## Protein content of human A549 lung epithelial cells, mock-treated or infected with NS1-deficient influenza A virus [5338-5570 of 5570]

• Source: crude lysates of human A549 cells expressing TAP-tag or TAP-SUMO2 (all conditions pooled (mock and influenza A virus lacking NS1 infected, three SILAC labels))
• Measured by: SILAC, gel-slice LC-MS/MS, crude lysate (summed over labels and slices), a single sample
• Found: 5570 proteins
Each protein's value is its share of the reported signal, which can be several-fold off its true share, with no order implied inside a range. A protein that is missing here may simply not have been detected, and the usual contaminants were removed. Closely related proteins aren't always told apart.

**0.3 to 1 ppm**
• ABHD4
• ABI2
• ACOX3
• AFTPH
• AHR
• ANKRD39
• ARAP3
• ATL1
• BOLA3
• CDA
• CDC26
• CDYL
• CEBPD
• CENPC
• CENPP
• CENPX
• CMC4
• CMTR2
• COL7A1
• CRYL1
• CUEDC2
• CYP4F11/CYP4F3/CYP4F2/…
• DHRS2
• DHX33
• DMXL1
• DOP1B
• DSCC1
• EDARADD
• EIF4ENIF1
• ELF3
• ELK1
• EMSY
• FAM83D
• FNBP1L
• FOSL2
• GALNT10
• GALNT5
• GRB10
• GTPBP8
• IFI30
• IMPACT
• INIP
• ITGB3BP
• ITPR2
• KANSL2
• KDM5B
• KIF20B
• KLC4
• KLF13
• KMT2B
• LAPTM4B
• LDAF1
• LRP6
• LRRC58
• MADD
• MAFK
• MAGED1
• MCRIP2
• MED13L
• METTL9
• MLX
• MOSPD2
• MRPL51
• MT-ND4
• MTERF1
• MTMR9
• NACC1
• NFX1
• NSRP1
• OCC1
• OIP5
• ORC1
• OXSM
• PAGR1
• PIK3R1
• PISD
• PMS1
• PPTC7
• PRKAB2
• PRMT7
• PRXL2B
• PTAR1
• PTDSS2
• QRSL1
• RAB6B
• RAC3
• RDH10
• RELB
• RFX1
• RHBDF2
• RIT1
• RNF31
• RPUSD4
• S100A2
• SDHAF3
• SLC50A1
• SNIP1
• SOS1
• TBX3
• TDP2
• THSD4
• TMEM17
• TMEM30A
• TNFSF9
• TOM1L2
• TRMT1
• TSPAN9
• TTF1
• TYSND1
• UBE2J2
• UCK1
• VPS72
• WDR7
• WWC1
• ZBTB38
• ZC3H8
• ZFX/ZFY
• ZFYVE1
• ZMAT5
• ZNF507
• ZNHIT6

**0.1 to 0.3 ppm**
• AGTPBP1
• ANAPC13
• ANKRD11
• ANKS1A
• ARID3A
• ASPM
• BABAM1
• BCR
• BLTP3A
• BRCA1
• BRCA2
• BRD2
• C1orf52
• CARD8
• CENPO
• CENPQ
• CEP192
• CHD6
• CHPT1
• CNNM3
• COG6
• CRABP2
• CWC25
• CWC27
• DNTTIP1
• DOCK4
• DROSHA
• DSN1
• DUSP14
• FAM120B
• FAM168A
• FAM169A
• FARP1
• FBXL12
• FBXO21
• FIRRM
• GLUL
• GSE1
• HAUS4
• HDAC4
• HGSNAT
• ID1
• IFT81
• IGF2BP2
• INO80
• IPO13
• JADE2
• KCTD10
• KCTD6
• LIN52
• MARS2
• MBD1
• MCAM
• MEF2D
• MICALL1
• MIER1
• MUC5AC
• NAB1
• NFAT5
• NHS
• NUDT7
• ODF2
• PARP10
• PEAK1
• PEX10
• PHF10
• PLD1
• POF1B
• PTPN14
• PTPRS
• RALGAPA2
• RAMAC
• RAPGEF1
• RECQL5
• RNF187
• RNGTT
• RRN3/RRN3P2
• RXRA
• SIN3B
• SLC35F2
• SNAPC4
• SREBF1
• TARS3
• TDG
• TEP1
• THAP12
• TMEM59
• TNRC6A
• TOP3A
• TTC17
• TTC5
• UBN1
• YIPF6
• ZBTB7A
• ZDHHC5
• ZER1
• ZMYND11
• ZNF580
• ZSWIM9

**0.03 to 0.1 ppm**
• ADNP2
• ASH1L
• IGFBP7
• KBTBD6/KBTBD7
• MT-ND5
• NFRKB
• NOTCH3
• SEC22A
• TASOR2
• TCF20
• TUBGCP5
• ZNF106

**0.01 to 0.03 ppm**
• RMI1